## High-fat versus low-fat diet: positive-mode plasma metabolites in wild-type mice

Wild-type mice were fed a high-fat (60% fat) or low-fat (6% fat) diet for eight weeks starting at weaning age. Plasma was analysed by reversed-phase LC-MS in positive ion mode, a panel rich in amino acids and acylcarnitines.

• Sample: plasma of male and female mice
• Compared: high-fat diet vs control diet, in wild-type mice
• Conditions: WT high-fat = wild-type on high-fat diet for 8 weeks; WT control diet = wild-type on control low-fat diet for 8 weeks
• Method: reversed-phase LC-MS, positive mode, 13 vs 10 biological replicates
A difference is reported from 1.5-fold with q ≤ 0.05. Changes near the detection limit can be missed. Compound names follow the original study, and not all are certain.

Of 75 compounds tested, 3 were higher and none lower in “WT high-fat” than in “WT control diet”.

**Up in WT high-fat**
Molecule	Factor	Consistent replicates	q
CAR 6:0;DC	2.5×	12/13	0.01
Choline	2×	13/13	0.0006
CAR 18:2	1.5×	12/12	0.02

Adipoylcarnitine (CAR 6:0;DC), a dicarboxylic acylcarnitine linked to omega-oxidation of fatty acids, rises 2.5-fold, and linoleoylcarnitine also increases, in line with a greater fatty acid load. Choline doubles on the high-fat diet.